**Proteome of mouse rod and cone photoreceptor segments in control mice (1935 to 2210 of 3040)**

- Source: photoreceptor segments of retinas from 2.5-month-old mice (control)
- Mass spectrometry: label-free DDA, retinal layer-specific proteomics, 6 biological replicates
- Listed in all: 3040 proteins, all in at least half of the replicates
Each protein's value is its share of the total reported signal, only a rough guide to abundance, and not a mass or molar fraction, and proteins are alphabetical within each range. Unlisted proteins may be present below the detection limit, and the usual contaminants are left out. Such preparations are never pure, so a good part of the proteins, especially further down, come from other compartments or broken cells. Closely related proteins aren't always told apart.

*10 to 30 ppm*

| gene name | protein id | protein | annotated in |
| --- | --- | --- | --- |
| Abhd11 | Q8K4F5 | sn-1-specific diacylglycerol lipase ABHD11 | mitochondrion |
| Ado | Q6PDY2 | 2-aminoethanethiol dioxygenase |  |
| Afdn | Q9QZQ1 | Afadin | cell junction and adherens junction |
| Aqr | Q8CFQ3 | RNA helicase aquarius | nucleus and nucleoplasm |
| Arih2 | Q9Z1K6 | E3 ubiquitin-protein ligase ARIH2 | nucleus and cytoplasm |
| Ark2n | Q8BH50 | Protein ARK2N | nucleus |
| Armc10 | Q9D0L7 | Armadillo repeat-containing protein 10 | endoplasmic reticulum and mitochondrion |
| Armt1 | A6H630 | Damage-control phosphatase ARMT1 |  |
| Arpc3 | Q9JM76 | Actin-related protein 2/3 complex subunit 3 | cytoplasm and cytoskeleton |
| Atg7 | Q9D906 | Ubiquitin-like modifier-activating enzyme ATG7 | cytoplasm and preautophagosomal structure |
| Atxn2l | Q7TQH0 | Ataxin-2-like protein | membrane and cytoplasm |
| Bles03 | Q8VD62 | UPF0696 protein C11orf68 homolog |  |
| Cacna2d4 | Q5RJF7 | Voltage-dependent calcium channel subunit alpha-2/delta-4 | membrane |
| Cars2 | Q8BYM8 | Probable cysteine--tRNA ligase, mitochondrial | mitochondrion |
| Cav1 | P49817 | Caveolin-1 | Golgi and cell membrane |
| Cbx8 | Q9QXV1 | Chromobox protein homolog 8 | nucleus and chromosome |
| Cdc16 | Q8R349 | Cell division cycle protein 16 homolog |  |
| Cds1 | P98191 | Phosphatidate cytidylyltransferase 1 | endoplasmic reticulum |
| Cds2 | Q99L43 | Phosphatidate cytidylyltransferase 2 | endoplasmic reticulum |
| Cdv3 | Q4VAA2 | Protein CDV3 | cytoplasm |
| Cep43 | Q66JX5 | Centrosomal protein 43 | cytoplasm and cytoskeleton |
| Chmp2a | Q9DB34 | Charged multivesicular body protein 2a | late endosome membrane and cytoplasm |
| Clybl | Q8R4N0 | Citramalyl-CoA lyase, mitochondrial | mitochondrion |
| Cnot10 | Q8BH15 | CCR4-NOT transcription complex subunit 10 | cytoplasm and nucleus |
| Cox15 | Q8BJ03 | Heme A synthase COX15 | mitochondrion |
| Cpne3 | Q8BT60 | Copine-3 | nucleus and cytoplasm |
| Cpped1 | Q8BFS6 | Serine/threonine-protein phosphatase CPPED1 | cytoplasm |
| Crygs | O35486 | Gamma-crystallin S |  |
| Cttn | Q60598 | Src substrate cortactin | cytoplasm and cytoskeleton |
| Cul1 | Q9WTX6 | Cullin-1 |  |
| Dcaf11 | Q91VU6 | DDB1- and CUL4-associated factor 11 |  |
| Dctn3 | Q9Z0Y1 | Dynactin subunit 3 | cytoplasm and cytoskeleton |
| Ddx39a | Q8VDW0 | ATP-dependent RNA helicase DDX39A | nucleus and cytoplasm |
| Dhodh | O35435 | Dihydroorotate dehydrogenase (quinone), mitochondrial | mitochondrion |
| Dhx8 | A2A4P0 | ATP-dependent RNA helicase DHX8 | nucleus |
| Dnajc6 | Q80TZ3 | Auxilin | cytoplasmic vesicle and clathrin-coated vesicle |
| Dnmt1 | P13864 | DNA (cytosine-5)-methyltransferase 1 | nucleus and cytoplasm |
| Dtd1 | Q9DD18 | D-aminoacyl-tRNA deacylase 1 | nucleus and cytoplasm |
| Dync2li1 | Q8K0T2 | Cytoplasmic dynein 2 light intermediate chain 1 | cytoplasm and cell projection |
| Edf1 | Q9JMG1 | Endothelial differentiation-related factor 1 | cytoplasm and nucleus |
| Ehd3 | Q9QXY6 | EH domain-containing protein 3 | recycling endosome membrane and cell membrane |
| Elp2 | Q91WG4 | Elongator complex protein 2 | cytoplasm and nucleus |
| Elp3 | Q9CZX0 | Elongator complex protein 3 | cytoplasm and nucleus |
| Eml4 | Q3UMY5 | Echinoderm microtubule-associated protein-like 4 | cytoplasm and cytoskeleton |
| Erh | P84089 | Enhancer of rudimentary homolog | nucleus |
| Ermn | Q5EBJ4 | Ermin | cytoplasm and cytoskeleton |
| Erp44 | Q9D1Q6 | Endoplasmic reticulum resident protein 44 | endoplasmic reticulum |
| Exosc10 | P56960 | Exosome complex component 10 | cytoplasm and nucleus |
| Faah | O08914 | Fatty-acid amide hydrolase 1 | endoplasmic reticulum and Golgi |
| Fam114a2 | Q8VE88 | Protein FAM114A2 |  |
| Fam177a1 | Q8BR63 | Protein FAM177A1 |  |
| Fech | P22315 | Ferrochelatase, mitochondrial | mitochondrion |
| Fubp1 | Q91WJ8 | Far upstream element-binding protein 1 | nucleus |
| Gatad2a | Q8CHY6 | Transcriptional repressor p66 alpha | nucleus and chromosome |
| Gcn1 | E9PVA8 | Stalled ribosome sensor GCN1 | cytoplasm |
| Ggct | Q9D7X8 | Gamma-glutamylcyclotransferase |  |
| Ggps1 | Q9WTN0 | Geranylgeranyl pyrophosphate synthase | cytoplasm and perinuclear region |
| Gpr107 | Q8BUV8 | Protein GPR107 | cell membrane and Golgi |
| Gsk3b | Q9WV60 | Glycogen synthase kinase-3 beta | cytoplasm and nucleus |
| H2ac21 | Q64522 | Histone H2A type 2-B | nucleus and chromosome |
| Hbb-b1 | P02088 | Hemoglobin subunit beta-1 |  |
| Hdac1 | O09106 | Histone deacetylase 1 | nucleus |
| Hdac2 | P70288 | Histone deacetylase 2 | nucleus and cytoplasm |
| Higd1a | Q9JLR9 | HIG1 domain family member 1A, mitochondrial | mitochondrion |
| Hpf1 | Q8CFE2 | Histone PARylation factor 1 | chromosome and nucleus |
| Iah1 | Q9DB29 | Isoamyl acetate-hydrolyzing esterase 1 homolog |  |
| Ift140 | E9PY46 | Intraflagellar transport protein 140 homolog | cytoplasm and cytoskeleton |
| Ilkap | Q8R0F6 | Integrin-linked kinase-associated serine/threonine phosphatase 2C | cytoplasm |
| Kgd4 | Q9CQX8 | Alpha-ketoglutarate dehydrogenase component 4 | mitochondrion |
| Khdrbs3 | Q9R226 | KH domain-containing, RNA-binding, signal transduction-associated protein 3 | nucleus |
| Kif21a | Q9QXL2 | Kinesin-like protein KIF21A | cytoplasm and cytoskeleton |
| Klc1 | O88447 | Kinesin light chain 1 | cell projection and growth cone |
| Lama3 | Q61789 | Laminin subunit alpha-3 | secreted and extracellular space |
| Lhpp | Q9D7I5 | Phospholysine phosphohistidine inorganic pyrophosphate phosphatase | cytoplasm and nucleus |
| Lin7c | O88952 | Protein lin-7 homolog C | cell membrane and basolateral cell membrane |
| Lrrc40 | Q9CRC8 | Leucine-rich repeat-containing protein 40 |  |
| Map9 | Q3TRR0 | Microtubule-associated protein 9 | cytoplasm and cytoskeleton |
| Mapre1 | Q61166 | Microtubule-associated protein RP/EB family member 1 | cytoplasm and cytoskeleton |
| Mcts1 | Q9DB27 | Malignant T-cell-amplified sequence 1 | cytoplasm |
| Mettl14 | Q3UIK4 | N(6)-adenosine-methyltransferase non-catalytic subunit METTL14 | nucleus |
| Micu1 | Q8VCX5 | Calcium uptake protein 1, mitochondrial | mitochondrion |
| Mlec | Q6ZQI3 | Malectin | endoplasmic reticulum |
| Mpdu1 | Q9R0Q9 | Mannose-P-dolichol utilization defect 1 protein | membrane |
| Mrps31 | Q61733 | Small ribosomal subunit protein mS31 | mitochondrion |
| Mrps9 | Q9D7N3 | Small ribosomal subunit protein uS9m | mitochondrion |
| Mtfr1l | Q9CWE0 | Mitochondrial fission regulator 1-like | mitochondrion |
| Mtnd1 | P03888 | NADH-ubiquinone oxidoreductase chain 1 | mitochondrion |
| Myo18a | Q9JMH9 | Unconventional myosin-XVIIIa | Golgi and cytoplasm |
| Ncbp3 | Q8BZR9 | Nuclear cap-binding protein subunit 3 | nucleus and cytoplasm |
| Ndufaf4 | Q9D1H6 | NADH dehydrogenase [ubiquinone] 1 alpha subcomplex assembly factor 4 | mitochondrion and membrane |
| Ndufaf5 | A2APY7 | Arginine-hydroxylase NDUFAF5, mitochondrial | mitochondrion |
| Negr1 | Q80Z24 | Neuronal growth regulator 1 | cell membrane |
| Nfyc | P70353 | Nuclear transcription factor Y subunit gamma | nucleus |
| Nphp1 | Q9QY53 | Nephrocystin-1 | cell junction and adherens junction |
| Nsun2 | Q1HFZ0 | RNA cytosine C(5)-methyltransferase NSUN2 | nucleus and nucleolus |
| Nudt2 | P56380 | Bis(5'-nucleosyl)-tetraphosphatase [asymmetrical] |  |
| Nudt21 | Q9CQF3 | Cleavage and polyadenylation specificity factor subunit 5 | nucleus and cytoplasm |
| Nup93 | Q8BJ71 | Nuclear pore complex protein Nup93 | nucleus and nuclear pore complex |
| Nxnl2 | Q9D531 | Nucleoredoxin-like protein 2 |  |
| Pabpn1 | Q8CCS6 | Polyadenylate-binding protein 2 | cytoplasm and nucleus |
| Paf1 | Q8K2T8 | RNA polymerase II-associated factor 1 homolog | nucleus |
| Pars2 | Q8CFI5 | Probable proline--tRNA ligase, mitochondrial | mitochondrion |
| Pcdh15 | Q99PJ1 | Protocadherin-15 | cell membrane and secreted |
| Pdcd6 | P12815 | Programmed cell death protein 6 | endoplasmic reticulum and cytoplasmic vesicle |
| Pdlim5 | Q8CI51 | PDZ and LIM domain protein 5 | postsynaptic density and presynapse |
| Pes1 | Q9EQ61 | Pescadillo homolog | nucleus and nucleolus |
| Pex14 | Q9R0A0 | Peroxisomal membrane protein PEX14 | peroxisome |
| Pih1d1 | Q9CQJ2 | PIH1 domain-containing protein 1 | nucleus |
| Pitpnc1 | Q8K4R4 | Cytoplasmic phosphatidylinositol transfer protein 1 | cytoplasm and nucleus |
| Pla2r1 | Q62028 | Secretory phospholipase A2 receptor | cell membrane and secreted |
| Polg2 | Q9QZM2 | DNA polymerase subunit gamma-2 | mitochondrion |
| Ppig | A2AR02 | Peptidyl-prolyl cis-trans isomerase G | nucleus |
| Ppp2r5c | Q60996 | Serine/threonine-protein phosphatase 2A 56 kDa regulatory subunit gamma isoform | nucleus and chromosome |
| Ppp6c | Q9CQR6 | Serine/threonine-protein phosphatase 6 catalytic subunit | mitochondrion and cytoplasm |
| Prnp | P04925 | Major prion protein | cell membrane and Golgi |
| Ptcd3 | Q14C51 | Small ribosomal subunit protein mS39 | mitochondrion |
| Pts | Q9R1Z7 | 6-pyruvoyl tetrahydrobiopterin synthase |  |
| Rap1a | P62835 | Ras-related protein Rap-1A | cell membrane and cell junction |
| Rap2a | Q80ZJ1 | Ras-related protein Rap-2a | midbody and cell projection |
| Rax | O35602 | Retinal homeobox protein Rx | nucleus |
| Rbbp5 | Q8BX09 | Retinoblastoma-binding protein 5 | nucleus |
| Rbm4b | Q8VE92 | RNA-binding protein 4B | nucleus and nucleolus |
| Relch | Q148V7 | RAB11-binding protein RELCH | recycling endosome and Golgi |
| Rmnd1 | Q8CI78 | Required for meiotic nuclear division protein 1 homolog | mitochondrion |
| Rorb | Q8R1B8 | Nuclear receptor ROR-beta | nucleus and nucleoplasm |
| Rpa1 | Q8VEE4 | Replication protein A 70 kDa DNA-binding subunit | nucleus and pml body |
| Rragc | Q99K70 | Ras-related GTP-binding protein C | cytoplasm and nucleus |
| Rtn4rl2 | Q7M6Z0 | Reticulon-4 receptor-like 2 | cell membrane and membrane raft |
| Samd11 | Q1RNF8 | Sterile alpha motif domain-containing protein 11 | nucleus |
| Sap18 | O55128 | Histone deacetylase complex subunit SAP18 | nucleus and cytoplasm |
| Sdf2 | Q9DCT5 | Stromal cell-derived factor 2 | secreted |
| Sec61b | Q9CQS8 | Protein transport protein Sec61 subunit beta | endoplasmic reticulum |
| Sephs1 | Q8BH69 | Selenide, water dikinase 1 | cell membrane and nucleus |
| Septin11 | Q8C1B7 | Septin-11 | cytoplasm and cytoskeleton |
| Septin7 | O55131 | Septin-7 | cytoplasm and chromosome |
| Skic8 | Q9ERF3 | Superkiller complex protein 8 | nucleus and cytoplasm |
| Slc25a29 | Q8BL03 | Mitochondrial basic amino acids transporter | mitochondrion |
| Slc27a1 | Q60714 | Long-chain fatty acid transport protein 1 | cell membrane and mitochondrion |
| Slc7a8 | Q9QXW9 | Large neutral amino acids transporter small subunit 2 | cell membrane and basolateral cell membrane |
| Slk | O54988 | STE20-like serine/threonine-protein kinase | cytoplasm |
| Smarca2 | Q6DIC0 | SWI/SNF-related matrix-associated actin-dependent regulator of chromatin subfamily A member 2 | nucleus |
| Smc5 | Q8CG46 | Structural maintenance of chromosomes protein 5 | nucleus and chromosome |
| Smndc1 | Q8BGT7 | Survival of motor neuron-related-splicing factor 30 | nucleus and cajal body |
| Snx6 | Q6P8X1 | Sorting nexin-6 | early endosome membrane and cytoplasmic vesicle |
| Src | P05480 | Proto-oncogene tyrosine-protein kinase Src | cell membrane and mitochondrion |
| Stk24 | Q99KH8 | Serine/threonine-protein kinase 24 | cytoplasm and nucleus |
| Surf4 | Q64310 | Surfeit locus protein 4 | endoplasmic reticulum and Golgi |
| Synpr | Q8BGN8 | Synaptoporin | cytoplasmic vesicle and secretory vesicle |
| Taco1 | Q8K0Z7 | Translational activator of cytochrome c oxidase 1 | mitochondrion |
| Tbc1d15 | Q9CXF4 | TBC1 domain family member 15 | cytoplasm |
| Tbc1d24 | Q3UUG6 | TBC1 domain family member 24 | cell membrane and cytoplasm |
| Tecr | Q9CY27 | Very-long-chain enoyl-CoA reductase | endoplasmic reticulum |
| Tfam | P40630 | Transcription factor A, mitochondrial | mitochondrion and nucleus |
| Thoc2 | B1AZI6 | THO complex subunit 2 | nucleus and cytoplasm |
| Thyn1 | Q91YJ3 | Thymocyte nuclear protein 1 | nucleus |
| Tmem143 | Q8VD26 | Transmembrane protein 143 | membrane |
| Tmpo | Q61033 | Lamina-associated polypeptide 2, isoforms alpha/zeta | nucleus and chromosome |
| Tnr | Q8BYI9 | Tenascin-R | secreted and extracellular space |
| Tomm22 | Q9CPQ3 | Mitochondrial import receptor subunit TOM22 homolog | mitochondrion |
| Tpp1 | O89023 | Tripeptidyl-peptidase 1 | lysosome and melanosome |
| Tra2a | Q6PFR5 | Transformer-2 protein homolog alpha | nucleus |
| Trappc1 | Q5NCF2 | Trafficking protein particle complex subunit 1 | Golgi and endoplasmic reticulum |
| Trappc2l | Q9JME7 | Trafficking protein particle complex subunit 2-like protein | cytoplasm and perinuclear region |
| Trappc6b | Q9D289 | Trafficking protein particle complex subunit 6B | Golgi and endoplasmic reticulum |
| Uap1 | Q91YN5 | UDP-N-acetylhexosamine pyrophosphorylase | cytoplasm and cytosol |
| Uba5 | Q8VE47 | Ubiquitin-like modifier-activating enzyme 5 | cytoplasm and nucleus |
| Ube2v2 | Q9D2M8 | Ubiquitin-conjugating enzyme E2 variant 2 |  |
| Ube2z | Q3UE37 | Ubiquitin-conjugating enzyme E2 Z | cytoplasm and nucleus |
| Ufd1 | P70362 | Ubiquitin recognition factor in ER-associated degradation protein 1 | nucleus and cytoplasm |
| Urod | P70697 | Uroporphyrinogen decarboxylase | cytoplasm and cytosol |
| Vps45 | P97390 | Vacuolar protein sorting-associated protein 45 | Golgi and endosome membrane |
| Vta1 | Q9CR26 | Vacuolar protein sorting-associated protein VTA1 homolog | cytoplasm and endosome membrane |
| Vwa8 | Q8CC88 | von Willebrand factor A domain-containing protein 8 | mitochondrion |
| Wars2 | Q9CYK1 | Tryptophan--tRNA ligase, mitochondrial | mitochondrion |
| Wdr7 | Q920I9 | WD repeat-containing protein 7 |  |
| Whrn | Q80VW5 | Whirlin | cytoplasm and cell projection |
| Wrnip1 | Q91XU0 | ATPase WRNIP1 | nucleus and cytoplasm |
| Ythdf2 | Q91YT7 | YTH domain-containing family protein 2 | cytoplasm and cytosol |
| Zfp37 | P17141 | Zinc finger protein 37 | nucleus |

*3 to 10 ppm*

| gene | protein id | name | annotated in |
| --- | --- | --- | --- |
| Abhd12 | Q99LR1 | Lysophosphatidylserine lipase ABHD12 | endoplasmic reticulum and mitochondrion |
| Abhd16a | Q9Z1Q2 | Phosphatidylserine lipase ABHD16A | membrane |
| Adck1 | Q9D0L4 | AarF domain-containing protein kinase 1 | mitochondrion |
| Akap1 | O08715 | A-kinase anchor protein 1, mitochondrial | mitochondrion and endoplasmic reticulum |
| Ankrd24 | Q80VM7 | Ankyrin repeat domain-containing protein 24 | cell membrane and cell projection |
| Anxa1 | P10107 | Annexin A1 | nucleus and cytoplasm |
| Arih1 | Q9Z1K5 | E3 ubiquitin-protein ligase ARIH1 | cytoplasm and nucleus |
| Arpc5 | Q9CPW4 | Actin-related protein 2/3 complex subunit 5 | cytoplasm and cytoskeleton |
| Arxes2 | C0HK80 | Adipocyte-related X-chromosome expressed sequence 2 | endoplasmic reticulum |
| Atp6v0d1 | P51863 | V-type proton ATPase subunit d 1 | membrane and lysosome |
| Atp6v1g1 | Q9CR51 | V-type proton ATPase subunit G 1 | apical cell membrane |
| B9d1 | Q9R1S0 | B9 domain-containing protein 1 | cytoplasm and cytoskeleton |
| Blvrb | Q923D2 | Flavin reductase (NADPH) | cytoplasm |
| Brd3 | Q8K2F0 | Bromodomain-containing protein 3 | nucleus and chromosome |
| Brpf1 | B2RRD7 | Peregrin | nucleus and chromosome |
| Cad | B2RQC6 | Multifunctional protein CAD | cytoplasm and nucleus |
| Cd2bp2 | Q9CWK3 | CD2 antigen cytoplasmic tail-binding protein 2 | cytoplasm and nucleus |
| Cdkn2aip | Q8BI72 | CDKN2A-interacting protein | nucleus and nucleoplasm |
| Celf1 | P28659 | CUGBP Elav-like family member 1 | nucleus and cytoplasm |
| Cenpe | Q6RT24 | Centromere-associated protein E | cytoplasm and cytoskeleton |
| Cherp | Q8CGZ0 | Calcium homeostasis endoplasmic reticulum protein | cytoplasm and perinuclear region |
| Ctbp1 | O88712 | C-terminal-binding protein 1 | cytoplasm and nucleus |
| Cutc | Q9D8X1 | Copper homeostasis protein cutC homolog | cytoplasm and nucleus |
| Cwc15 | Q9JHS9 | Spliceosome-associated protein CWC15 homolog | nucleus |
| Echdc1 | Q9D9V3 | Ethylmalonyl-CoA decarboxylase | cytoplasm and cytosol |
| Epb41l5 | Q8BGS1 | Band 4.1-like protein 5 | cytoplasm and cell junction |
| Faf1 | P54731 | FAS-associated factor 1 | nucleus |
| Fam98a | Q3TJZ6 | Protein FAM98A |  |
| Gtf2b | P62915 | Transcription initiation factor IIB | nucleus and chromosome |
| Gtpbp4 | Q99ME9 | GTP-binding protein 4 | nucleus and nucleolus |
| Gulo | P58710 | L-gulonolactone oxidase | microsome membrane and endoplasmic reticulum |
| Hdgfl2 | Q3UMU9 | Hepatoma-derived growth factor-related protein 2 | cytoplasm and nucleus |
| Hmox2 | O70252 | Heme oxygenase 2 | microsome membrane and endoplasmic reticulum |
| Hspa2 | P17156 | Heat shock-related 70 kDa protein 2 | cytoplasm and cytoskeleton |
| Jmy | Q9QXM1 | Junction-mediating and -regulatory protein | nucleus and cytoplasmic vesicle |
| Klc3 | Q91W40 | Kinesin light chain 3 | cytoplasm and cytoskeleton |
| Krr1 | Q8BGA5 | KRR1 small subunit processome component homolog | nucleus and nucleolus |
| Lamp2 | P17047 | Lysosome-associated membrane glycoprotein 2 | lysosome and endosome membrane |
| Lman2l | P59481 | VIP36-like protein | endoplasmic reticulum and Golgi |
| Lnpk | Q7TQ95 | Endoplasmic reticulum junction formation protein lunapark | endoplasmic reticulum |
| Map2k2 | Q63932 | Dual specificity mitogen-activated protein kinase kinase 2 | cytoplasm and membrane |
| Mcat | Q8R3F5 | Malonyl-CoA-acyl carrier protein transacylase, mitochondrial | mitochondrion |
| Mesd | Q9ERE7 | LRP chaperone MESD | endoplasmic reticulum |
| Mia3 | Q8BI84 | Transport and Golgi organization protein 1 homolog | endoplasmic reticulum |
| Mrps2 | Q924T2 | Small ribosomal subunit protein uS2m | mitochondrion |
| Mrps34 | Q9JIK9 | Small ribosomal subunit protein mS34 | mitochondrion |
| Myh1 | Q5SX40 | Myosin-1 | cytoplasm and myofibril |
| Naa20 | P61600 | N-alpha-acetyltransferase 20 | cytoplasm and nucleus |
| Ncbp2 | Q9CQ49 | Nuclear cap-binding protein subunit 2 | nucleus and cytoplasm |
| Nek7 | Q9ES74 | Serine/threonine-protein kinase Nek7 | nucleus and cytoplasm |
| Nipbl | Q6KCD5 | Nipped-B-like protein | nucleus and chromosome |
| Nup214 | Q80U93 | Nuclear pore complex protein Nup214 | nucleus and nuclear pore complex |
| Oscp1 | Q8BHW2 | Protein OSCP1 | basal cell membrane |
| Oxr1 | Q4KMM3 | Oxidation resistance protein 1 | mitochondrion and nucleus |
| Pals2 | Q9JLB0 | Protein PALS2 | membrane |
| Pcyox1 | Q9CQF9 | Prenylcysteine oxidase 1 | lysosome |
| Phf5a | P83870 | PHD finger-like domain-containing protein 5A | nucleus |
| Plekhb2 | Q9QZC7 | Pleckstrin homology domain-containing family B member 2 | recycling endosome membrane |
| Poldip3 | Q8BG81 | Polymerase delta-interacting protein 3 | nucleus and cytoplasm |
| Polr2e | Q80UW8 | DNA-directed RNA polymerases I, II, and III subunit RPABC1 | nucleus and nucleolus |
| Ppie | Q9QZH3 | Peptidyl-prolyl cis-trans isomerase E | nucleus |
| Ppil4 | Q9CXG3 | Peptidyl-prolyl cis-trans isomerase-like 4 | nucleus |
| Ppm1e | Q80TL0 | Protein phosphatase 1E | nucleus and cytoplasm |
| Prdx4 | O08807 | Peroxiredoxin-4 | cytoplasm and endoplasmic reticulum |
| Prpf6 | Q91YR7 | Pre-mRNA-processing factor 6 | nucleus and nucleoplasm |
| Q3TQI7 | Q3TQI7 | Splicing factor C9orf78 homolog | nucleus and chromosome |
| Rbbp7 | Q60973 | Histone-binding protein RBBP7 | nucleus |
| Rbm7 | Q9CQT2 | RNA-binding protein 7 | nucleus and nucleoplasm |
| Rraga | Q80X95 | Ras-related GTP-binding protein A | cytoplasm and nucleus |
| Rtl1 | Q7M732 | Retrotransposon-like protein 1 | membrane |
| Sars2 | Q9JJL8 | Serine--tRNA ligase, mitochondrial | mitochondrion |
| Scgn | Q91WD9 | Secretagogin | cytoplasm and secreted |
| Sec16a | E9QAT4 | Protein transport protein Sec16A | endoplasmic reticulum and Golgi |
| Selenof | Q9ERR7 | Selenoprotein F | endoplasmic reticulum |
| Sh3bgrl2 | Q8BG73 | SH3 domain-binding glutamic acid-rich-like protein 2 | nucleus |
| Sin3a | Q60520 | Paired amphipathic helix protein Sin3a | nucleus and nucleolus |
| Snrpb | P27048 | Small nuclear ribonucleoprotein-associated protein B | cytoplasm and cytosol |
| Snx3 | O70492 | Sorting nexin-3 | early endosome and cytoplasmic vesicle |
| Srpra | Q9DBG7 | Signal recognition particle receptor subunit alpha | endoplasmic reticulum |
| Ssrp1 | Q08943 | FACT complex subunit SSRP1 | nucleus and chromosome |
| Suox | Q8R086 | Sulfite oxidase, mitochondrial | mitochondrion |
| Tfrc | Q62351 | Transferrin receptor protein 1 | cell membrane and melanosome |
| Timm22 | Q9CQ85 | Mitochondrial import inner membrane translocase subunit Tim22 | mitochondrion |
| Timm23 | Q9WTQ8 | Mitochondrial import inner membrane translocase subunit Tim23 | mitochondrion |
| Tmem160 | Q9D938 | Transmembrane protein 160 | mitochondrion |
| Tomm20 | Q9DCC8 | Mitochondrial import receptor subunit TOM20 homolog | mitochondrion |
| Tomm6 | Q9CQN3 | Mitochondrial import receptor subunit TOM6 homolog | mitochondrion |
| Uba6 | Q8C7R4 | Ubiquitin-like modifier-activating enzyme 6 |  |
| Ubl3 | Q9Z2M6 | Ubiquitin-like protein 3 | cell membrane |
| Ubp1 | Q811S7 | Upstream-binding protein 1 | nucleus |
| Vamp2 | P63044 | Vesicle-associated membrane protein 2 | cytoplasmic vesicle and secretory vesicle |
| Vax2 | Q9WTP9 | Ventral anterior homeobox 2 | nucleus |
| Vps25 | Q9CQ80 | Vacuolar protein-sorting-associated protein 25 | cytoplasm and endosome membrane |
| Vps4a | Q8VEJ9 | Vacuolar protein sorting-associated protein 4A | late endosome membrane and midbody |
| Vrk1 | Q80X41 | Serine/threonine-protein kinase VRK1 | nucleus and cytoplasm |
| Wwox | Q91WL8 | WW domain-containing oxidoreductase | cytoplasm and nucleus |
| Xxylt1 | Q3U4G3 | Xyloside xylosyltransferase 1 | endoplasmic reticulum |